# cst14b.1 (Cystatin-B), Danio rerio

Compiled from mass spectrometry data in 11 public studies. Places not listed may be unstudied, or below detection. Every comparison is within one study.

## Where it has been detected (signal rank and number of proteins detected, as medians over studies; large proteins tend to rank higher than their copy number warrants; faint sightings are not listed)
PAC2 cells: rank 140 of 6400 (1 study)
eye: rank 80 of 1700 (2 studies, 78 to 83)
larval trunk: rank 410 of 5700 (1 study)
ventricle: rank 870 of 5000 (1 study)
atrium: rank 940 of 5300 (1 study)
embryo: rank 680 of 2700 (2 studies, 360 to 1000)
gastrointestinal tract: rank 550 of 1700 (1 study)
endothelial cells: rank 710 of 2000 (1 study)
sperm: rank 1300 of 4700 (1 study)

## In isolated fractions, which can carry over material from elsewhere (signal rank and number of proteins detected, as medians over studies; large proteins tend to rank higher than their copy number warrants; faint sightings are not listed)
lens, cortex: rank 30 of 1600 (1 study)
lens, nucleus: rank 37 of 1500 (1 study)